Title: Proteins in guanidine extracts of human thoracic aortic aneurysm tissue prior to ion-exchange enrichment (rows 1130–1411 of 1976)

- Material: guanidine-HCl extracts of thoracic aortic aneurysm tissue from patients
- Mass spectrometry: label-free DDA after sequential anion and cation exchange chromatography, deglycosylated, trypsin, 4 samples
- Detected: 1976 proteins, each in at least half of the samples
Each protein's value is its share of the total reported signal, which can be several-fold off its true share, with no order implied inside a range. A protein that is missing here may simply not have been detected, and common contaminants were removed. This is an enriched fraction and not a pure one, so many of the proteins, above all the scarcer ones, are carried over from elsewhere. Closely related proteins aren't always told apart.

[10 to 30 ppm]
Symbol	Protein name	Known location
AAMDC	Mth938 domain-containing protein	cytoplasm
ABHD14B	Putative protein-lysine deacylase ABHD14B	cytoplasm and nucleus
ADAMTSL3	ADAMTS-like protein 3	secreted and extracellular space
ADD1	Alpha-adducin	cytoplasm and cytoskeleton
ADSS1	Adenylosuccinate synthetase isozyme 1	cytoplasm
AIMP1	Aminoacyl tRNA synthase complex-interacting multifunctional protein 1	nucleus and cytoplasm
AKAP12	A-kinase anchor protein 12	cytoplasm and cell cortex
ANP32B	Acidic leucine-rich nuclear phosphoprotein 32 family member B	nucleus and cytoplasm
AP1B1	AP-1 complex subunit beta-1	Golgi and cytoplasmic vesicle
AP2S1	AP-2 complex subunit sigma	cell membrane and membrane
APEH	Acylamino-acid-releasing enzyme	cytoplasm
ARF6	ADP-ribosylation factor 6	cytoplasm and cytosol
ARL8A/ARL8B	ADP-ribosylation factor-like protein 8A	late endosome membrane and lysosome
ATP5MG	ATP synthase F(0) complex subunit g, mitochondrial	mitochondrion
ATP6V1E1	V-type proton ATPase subunit E 1	apical cell membrane and cytoplasmic vesicle
BDH2	Dehydrogenase/reductase SDR family member 6	cytoplasm
BLMH	Bleomycin hydrolase	cytoplasm and cytoplasmic granule
BZW1	eIF5-mimic protein 2	
C11orf68	UPF0696 protein C11orf68	
CCS	Copper chaperone for superoxide dismutase	cytoplasm
CDH1	Cadherin-1	cell junction and adherens junction
CFHR2	Complement factor H-related protein 2	secreted
CNP	2',3'-cyclic-nucleotide 3'-phosphodiesterase	membrane and melanosome
CNRIP1	CB1 cannabinoid receptor-interacting protein 1	
COPS4	COP9 signalosome complex subunit 4	cytoplasm and nucleus
COPS6	COP9 signalosome complex subunit 6	nucleus and cytoplasm
CTSG	Cathepsin G	cell membrane and cytoplasmic granule
CXCL12	Stromal cell-derived factor 1	secreted
CYFIP1	Cytoplasmic FMR1-interacting protein 1	cytoplasm and perinuclear region
DLST	Dihydrolipoyllysine-residue succinyltransferase component of 2-oxoglutarate dehydrogenase complex, mitochondrial	mitochondrion and nucleus
DNAJB1	DnaJ homolog subfamily B member 1	cytoplasm and nucleus
ECM1	Extracellular matrix protein 1	secreted and extracellular space
EIF3B	Eukaryotic translation initiation factor 3 subunit B	cytoplasm and stress granule
EIF4E	Eukaryotic translation initiation factor 4E	cytoplasm and p-body
ELN	Elastin	secreted and extracellular space
ETFA	Electron transfer flavoprotein subunit alpha, mitochondrial	mitochondrion
FAH	Fumarylacetoacetase	
FH	Fumarate hydratase, mitochondrial	mitochondrion and cytoplasm
FKBP4	Peptidyl-prolyl cis-trans isomerase FKBP4	cytoplasm and cytosol
FSCN1	Fascin	cytoplasm and cytosol
GALM	Galactose mutarotase	cytoplasm
GBP1	Guanylate-binding protein 1	cytoplasmic vesicle membrane and Golgi
GFUS	GDP-L-fucose synthase	
GLIPR2	Golgi-associated plant pathogenesis-related protein 1	Golgi
GNB4	Guanine nucleotide-binding protein subunit beta-4	
GPS1	COP9 signalosome complex subunit 1	cytoplasm and nucleus
HNRNPAB	Heterogeneous nuclear ribonucleoprotein A/B	nucleus and cytoplasm
HNRNPUL2	Heterogeneous nuclear ribonucleoprotein U-like protein 2	nucleus
IAH1	Isoamyl acetate-hydrolyzing esterase 1 homolog	
IL34	Interleukin-34	secreted
IRAG1	Inositol 1,4,5-triphosphate receptor associated 1	cytoplasm and perinuclear region
ITIH3	Inter-alpha-trypsin inhibitor heavy chain H3	secreted
KARS1	Lysine--tRNA ligase	cytoplasm and cytosol
KRT18	Keratin, type I cytoskeletal 18	nucleus and cytoplasm
LHPP	Phospholysine phosphohistidine inorganic pyrophosphate phosphatase	cytoplasm and nucleus
LIN7C	Protein lin-7 homolog C	cell membrane and basolateral cell membrane
LRPAP1	Alpha-2-macroglobulin receptor-associated protein	rough endoplasmic reticulum lumen and endoplasmic reticulum
LRRFIP1	Leucine-rich repeat flightless-interacting protein 1	nucleus and cytoplasm
LTBP3	Latent-transforming growth factor beta-binding protein 3	secreted and extracellular space
M6PR	Cation-dependent mannose-6-phosphate receptor	lysosome
MYDGF	Myeloid-derived growth factor	secreted and endoplasmic reticulum
NAP1L1	Nucleosome assembly protein 1-like 1	nucleus and melanosome
NECAP2	Adaptin ear-binding coat-associated protein 2	cytoplasmic vesicle and clathrin-coated vesicle membrane
NIPSNAP3A	Protein NipSnap homolog 3A	cytoplasm and cytosol
NPC2	NPC intracellular cholesterol transporter 2	secreted and endoplasmic reticulum
NPTN	Neuroplastin	cell membrane and postsynaptic density
NUCB1	Nucleobindin-1	Golgi and cytoplasm
NUMA1	Nuclear mitotic apparatus protein 1	nucleus and nucleoplasm
OSTF1	Osteoclast-stimulating factor 1	cytoplasm
OXCT1	Succinyl-CoA:3-ketoacid coenzyme A transferase 1, mitochondrial	mitochondrion
PCOLCE2	Procollagen C-endopeptidase enhancer 2	secreted
PDHA1	Pyruvate dehydrogenase E1 component subunit alpha, somatic form, mitochondrial	mitochondrion
PGD	6-phosphogluconate dehydrogenase, decarboxylating	cytoplasm
PGRMC2	Membrane-associated progesterone receptor component 2	membrane and nucleus
PODN	Podocan	secreted and extracellular space
PPBP	Platelet basic protein	secreted
PRKRA	Interferon-inducible double-stranded RNA-dependent protein kinase activator A	cytoplasm and perinuclear region
PRNP	Major prion protein	cell membrane and Golgi
PSIP1	PC4 and SFRS1-interacting protein	nucleus
PSMD8	26S proteasome non-ATPase regulatory subunit 8	
PTGDS	Prostaglandin-H2 D-isomerase	rough endoplasmic reticulum and nucleus
PYGL	Glycogen phosphorylase, liver form	cytoplasm and cytosol
RAB5B	Ras-related protein Rab-5B	cell membrane and early endosome membrane
REEP5	Receptor expression-enhancing protein 5	endoplasmic reticulum and sarcoplasmic reticulum membrane
RNF40	E3 ubiquitin-protein ligase BRE1B	nucleus
RO60	RNA-binding protein RO60	cytoplasm
RPL10	Large ribosomal subunit protein uL16	cytoplasm
RPL3	Large ribosomal subunit protein uL3	nucleus and nucleolus
RPL31	Large ribosomal subunit protein eL31	cytoplasm
RPL5	Large ribosomal subunit protein uL18	cytoplasm and nucleus
SAA4	Serum amyloid A-4 protein	secreted
SEC31A	Protein transport protein Sec31A	cytoplasm and cytoplasmic vesicle
SF3A3	Splicing factor 3A subunit 3	nucleus
SGCB	Beta-sarcoglycan	cell membrane and sarcolemma
SLC4A1	Band 3 anion transport protein	cell membrane and basolateral cell membrane
SNRPA	U1 small nuclear ribonucleoprotein A	nucleus
SNX6	Sorting nexin-6	early endosome and early endosome membrane
SNX9	Sorting nexin-9	cytoplasmic vesicle membrane and cell membrane
SORT1	Sortilin	Golgi and endosome membrane
SRPX2	Sushi repeat-containing protein SRPX2	secreted and cytoplasm
SSR1	Translocon-associated protein subunit alpha	endoplasmic reticulum
SYNE1	Nesprin-1	nucleus and cytoplasm
TBCB	Tubulin-folding cofactor B	cytoplasm and cytoskeleton
THBS4	Thrombospondin-4	endoplasmic reticulum and sarcoplasmic reticulum
THSD4	Thrombospondin type-1 domain-containing protein 4	secreted and extracellular space
TMED9	Transmembrane emp24 domain-containing protein 9	endoplasmic reticulum and Golgi
TMOD3	Tropomodulin-3	cytoplasm and cytoskeleton
TPPP	Tubulin polymerization-promoting protein	Golgi and cytoplasm
TPR	Nucleoprotein TPR	nucleus and nuclear pore complex
TRA2B	Transformer-2 protein homolog beta	nucleus
UBE2K	Ubiquitin-conjugating enzyme E2 K	cytoplasm
UNC45A	Protein unc-45 homolog A	cytoplasm and perinuclear region
VAMP3	Vesicle-associated membrane protein 3	early endosome membrane and recycling endosome membrane
VPS26A	Vacuolar protein sorting-associated protein 26A	cytoplasm and endosome membrane
VWA5A	von Willebrand factor A domain-containing protein 5A	
VWF	von Willebrand factor	secreted and extracellular space
YAP1	Transcriptional coactivator YAP1	cytoplasm and nucleus
YARS1	Tyrosine--tRNA ligase, cytoplasmic	cytoplasm and nucleus

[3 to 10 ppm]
Gene	Name	Known location
ABI1	Abl interactor 1	cytoplasm and nucleus
ACTG2	Actin, gamma-enteric smooth muscle	cytoplasm and cytoskeleton
ACYP1	Acylphosphatase-1	
ADIRF	Adipogenesis regulatory factor	nucleus
AHCYL1	S-adenosylhomocysteine hydrolase-like protein 1	endoplasmic reticulum and cytoplasm
AHNAK2	Protein AHNAK2	nucleus
AIFM1	Apoptosis-inducing factor 1, mitochondrial	mitochondrion and cytoplasm
AIP	AH receptor-interacting protein	cytoplasm
AK2	Adenylate kinase 2, mitochondrial	mitochondrion
AK3	GTP:AMP phosphotransferase AK3, mitochondrial	mitochondrion
ALDH1L1	Cytosolic 10-formyltetrahydrofolate dehydrogenase	cytoplasm and cytosol
ALYREF	THO complex subunit 4	nucleus and cytoplasm
ANTXR1	Anthrax toxin receptor 1	cell membrane and cell projection
ATP1B3	Sodium/potassium-transporting ATPase subunit beta-3	apical cell membrane and basolateral cell membrane
ATP5F1D	ATP synthase F(1) complex subunit delta, mitochondrial	mitochondrion
ATP6V1B2	V-type proton ATPase subunit B, brain isoform	apical cell membrane and melanosome
BPGM	Bisphosphoglycerate mutase	
BTF3	Transcription factor BTF3	cytoplasm and nucleus
BTF3L4	Transcription factor BTF3 homolog 4	
CCDC80	Coiled-coil domain-containing protein 80	secreted and extracellular space
CCL14	C-C motif chemokine 14	secreted
CHCHD3	MICOS complex subunit MIC19	mitochondrion and cytoplasm
CHMP1A	Charged multivesicular body protein 1a	cytoplasm and endosome membrane
CKAP5	Cytoskeleton-associated protein 5	cytoplasm and cytoskeleton
CLEC11A	C-type lectin domain family 11 member A	cytoplasm and secreted
COL8A2	Collagen alpha-2(VIII) chain	secreted and extracellular space
COPE	Coatomer subunit epsilon	cytoplasm and Golgi
COPS2	COP9 signalosome complex subunit 2	cytoplasm and nucleus
CRYL1	Lambda-crystallin homolog	cytoplasm
CTNNB1	Catenin beta-1	cytoplasm and nucleus
DCXR	L-xylulose reductase	membrane
DDX19A/DDX19B	ATP-dependent RNA helicase DDX19A	cytoplasm and nucleus
DDX3X/DDX3Y	ATP-dependent RNA helicase DDX3X	cell membrane and nucleus
DEK	Protein DEK	nucleus
DLG1	Disks large homolog 1	cell membrane and basolateral cell membrane
DNAJA2	DnaJ homolog subfamily A member 2	membrane
DNAJB4	DnaJ homolog subfamily B member 4	cytoplasm and cell membrane
DNPEP	Aspartyl aminopeptidase	cytoplasm
DTD1	D-aminoacyl-tRNA deacylase 1	nucleus and cytoplasm
DYNC2H1	Cytoplasmic dynein 2 heavy chain 1	cytoplasm and cytoskeleton
EDF1	Endothelial differentiation-related factor 1	cytoplasm and nucleus
EIF2S1	Eukaryotic translation initiation factor 2 subunit 1	cytoplasm and stress granule
EIF3I	Eukaryotic translation initiation factor 3 subunit I	cytoplasm
EML1	Echinoderm microtubule-associated protein-like 1	cytoplasm and perinuclear region
EPB41	Protein 4.1	cytoplasm and cytoskeleton
EPS15L1	Epidermal growth factor receptor substrate 15-like 1	cell membrane and nucleus
ERC1	ELKS/Rab6-interacting/CAST family member 1	cytoplasm and cytoskeleton
ETFB	Electron transfer flavoprotein subunit beta	mitochondrion
FARSB	Phenylalanine--tRNA ligase beta subunit	cytoplasm
FDPS	Farnesyl pyrophosphate synthase	cytoplasm
FNDC1	Fibronectin type III domain-containing protein 1	secreted
FSTL1	Follistatin-related protein 1	secreted
FYCO1	FYVE and coiled-coil domain-containing protein 1	cytoplasmic vesicle and autophagosome
GASK1B	Golgi-associated kinase 1B	Golgi
GFPT1	Glutamine--fructose-6-phosphate aminotransferase [isomerizing] 1	
GLG1	Golgi apparatus protein 1	Golgi and cytoplasm
GOLGA3	Golgin subfamily A member 3	cytoplasm and Golgi
GORASP2	Golgi reassembly-stacking protein 2	Golgi and endoplasmic reticulum
GPNMB	Transmembrane glycoprotein NMB	cell membrane and melanosome membrane
HABP2	Factor VII-activating protease	secreted
HARS1	Histidine--tRNA ligase, cytoplasmic	cytoplasm
HGS	Hepatocyte growth factor-regulated tyrosine kinase substrate	cytoplasm and early endosome membrane
HLA-DRB1	HLA class II histocompatibility antigen, DRB1 beta chain	cell membrane and endoplasmic reticulum
HNRNPF	Heterogeneous nuclear ribonucleoprotein F	nucleus and nucleoplasm
HNRNPH2	Heterogeneous nuclear ribonucleoprotein H2	nucleus and nucleoplasm
HSP90AB2P	Putative heat shock protein HSP 90-beta 2	cytoplasm
IDH2	Isocitrate dehydrogenase [NADP], mitochondrial	mitochondrion
IDH3A	Isocitrate dehydrogenase [NAD] subunit alpha, mitochondrial	mitochondrion
IGHV3-43D/IGHV3-9	Immunoglobulin heavy variable 3-43D	secreted and cell membrane
IGHV3-49	Immunoglobulin heavy variable 3-49	secreted and cell membrane
IGHV5-51	Immunoglobulin heavy variable 5-51	secreted and cell membrane
IGKV1-8/IGKV1-9/IGKV1-27	Immunoglobulin kappa variable 1-8	secreted and cell membrane
IGLV1-51	Immunoglobulin lambda variable 1-51	secreted and cell membrane
IGLV3-25/IGLV3-27	Immunoglobulin lambda variable 3-25	secreted and cell membrane
IPO5	Importin-5	cytoplasm and nucleus
ISG15	Ubiquitin-like protein ISG15	cytoplasm and secreted
ISOC1	Isochorismatase domain-containing protein 1	
ISYNA1	Inositol-3-phosphate synthase 1	cytoplasm
JUP	Junction plakoglobin	cell junction and adherens junction
KHDRBS1	KH domain-containing, RNA-binding, signal transduction-associated protein 1	nucleus and cytoplasm
KRAS/HRAS	GTPase KRas	cell membrane and endomembrane system
LAMA4	Laminin subunit alpha-4	secreted and extracellular space
LECT2	Leukocyte cell-derived chemotaxin-2	cytoplasm and secreted
LEMD2	LEM domain-containing protein 2	nucleus and cytoplasm
LIMS3/LIMS4	LIM and senescent cell antigen-like-containing domain protein 3	cytoplasm
LMAN2	Vesicular integral-membrane protein VIP36	endoplasmic reticulum and Golgi
LMO7	LIM domain only protein 7	
MAOA	Amine oxidase [flavin-containing] A	mitochondrion
MAP2	Microtubule-associated protein 2	cytoplasm and cytoskeleton
MAP2K1	Dual specificity mitogen-activated protein kinase kinase 1	cytoplasm and cytoskeleton
MAPRE2	Microtubule-associated protein RP/EB family member 2	cytoplasm and cytoskeleton
MASP1	Mannan-binding lectin serine protease 1	secreted
MBNL1/MBNL2/MBNL3	Muscleblind-like protein 1	nucleus and cytoplasm
MECP2	Methyl-CpG-binding protein 2	nucleus
MESD	LRP chaperone MESD	endoplasmic reticulum
MSRB3	Methionine-R-sulfoxide reductase B3	endoplasmic reticulum and mitochondrion
NANS	N-acetylneuraminate-9-phosphate synthase	
NAPG	Gamma-soluble NSF attachment protein	membrane and Golgi
NAXE	NAD(P)H-hydrate epimerase	mitochondrion and secreted
NDRG2	Protein NDRG2	cytoplasm and perinuclear region
NDUFV2	NADH dehydrogenase [ubiquinone] flavoprotein 2, mitochondrial	mitochondrion
NIT1	Deaminated glutathione amidase	mitochondrion and cytoplasm
NME3	Nucleoside diphosphate kinase 3	mitochondrion and cytoplasm
NSF	Vesicle-fusing ATPase	cytoplasm
NT5E	5'-nucleotidase	cell membrane
NXF2/NXF5	Nuclear RNA export factor 2	nucleus and nucleoplasm
OXR1	Oxidation resistance protein 1	mitochondrion
PDCD4	Programmed cell death protein 4	nucleus and cytoplasm
PDCD6	Programmed cell death protein 6	endoplasmic reticulum and cytoplasmic vesicle
PDIA5	Protein disulfide-isomerase A5	endoplasmic reticulum
PDXK	Pyridoxal kinase	cytoplasm and cytosol
PEPD	Xaa-Pro dipeptidase	
PITPNA	Phosphatidylinositol transfer protein alpha isoform	cytoplasm and nucleus
PML	Protein PML	nucleus and nucleoplasm
PPIC	Peptidyl-prolyl cis-trans isomerase C	cytoplasm
PPM1A	Protein phosphatase 1A	nucleus and cytoplasm
PPP1R7	Protein phosphatase 1 regulatory subunit 7	nucleus
PPP2R2A	Serine/threonine-protein phosphatase 2A 55 kDa regulatory subunit B alpha isoform	
PREP	Prolyl endopeptidase	cytoplasm
PRPH	Peripherin	cytoplasm and cytoskeleton
PSMC2	26S proteasome regulatory subunit 7	cytoplasm
PSMC4	26S proteasome regulatory subunit 6B	cytoplasm and nucleus
PSMD12	26S proteasome non-ATPase regulatory subunit 12	
PSMD13	26S proteasome non-ATPase regulatory subunit 13	
PSMD3	26S proteasome non-ATPase regulatory subunit 3	
PYGM	Glycogen phosphorylase, muscle form	
QPCT	Glutaminyl-peptide cyclotransferase	secreted
RAB11FIP5	Rab11 family-interacting protein 5	cytoplasm and recycling endosome membrane
RAD23A	UV excision repair protein RAD23 homolog A	nucleus
RAP1GDS1	Rap1 GTPase-GDP dissociation stimulator 1	cytoplasm and cytosol
RAP2C	Ras-related protein Rap-2c	cytoplasm and recycling endosome membrane
RBM39	RNA-binding protein 39	nucleus
RPL21	Large ribosomal subunit protein eL21	cytoplasm and cytosol
RPL32	Large ribosomal subunit protein eL32	cytoplasm
RPL6	Large ribosomal subunit protein eL6	cytoplasm and cytosol
RPL8	Large ribosomal subunit protein uL2	cytoplasm
RPS24	Small ribosomal subunit protein eS24	cytoplasm and nucleus
RPS26/RPS26P11	Small ribosomal subunit protein eS26	cytoplasm and cytosol
RUFY1	RUN and FYVE domain-containing protein 1	early endosome membrane
RUVBL1	RuvB-like 1	nucleus and nucleoplasm
S100A9	Protein S100-A9	secreted and cytoplasm
SAE1	SUMO-activating enzyme subunit 1	nucleus
SCP2	Sterol carrier protein 2	peroxisome and cytoplasm
SDHB	Succinate dehydrogenase [ubiquinone] iron-sulfur subunit, mitochondrial	mitochondrion
SELENOP	Selenoprotein P	secreted
SERPINA6	Corticosteroid-binding globulin	secreted
SGCE	Epsilon-sarcoglycan	cell membrane and sarcolemma
SNRPD1	Small nuclear ribonucleoprotein Sm D1	cytoplasm and cytosol
SRP14	Signal recognition particle 14 kDa protein	cytoplasm
SRSF5/SRSF4/SRSF6	Serine/arginine-rich splicing factor 5	nucleus
STK24/STK26/STK25	Serine/threonine-protein kinase 24	cytoplasm and nucleus
SVEP1	Sushi, von Willebrand factor type A, EGF and pentraxin domain-containing protein 1	secreted and nucleus
SYPL1	Synaptophysin-like protein 1	cytoplasmic vesicle membrane and melanosome
TANC2	Protein TANC2	cell projection and dendritic spine
TGFB1	Transforming growth factor beta-1 proprotein	secreted and extracellular space
TMED10	Transmembrane emp24 domain-containing protein 10	endoplasmic reticulum and Golgi
TMEM43	Transmembrane protein 43	endoplasmic reticulum and nucleus
TOMM70	Mitochondrial import receptor subunit TOM70	mitochondrion
U2AF2	Splicing factor U2AF 65 kDa subunit	nucleus
UBA2	SUMO-activating enzyme subunit 2	cytoplasm and nucleus
UQCRB	Cytochrome b-c1 complex subunit 7	mitochondrion
VAT1L	Synaptic vesicle membrane protein VAT-1 homolog-like	
VBP1	Prefoldin subunit 3	cytoplasm and nucleus
VPS29	Vacuolar protein sorting-associated protein 29	cytoplasm and membrane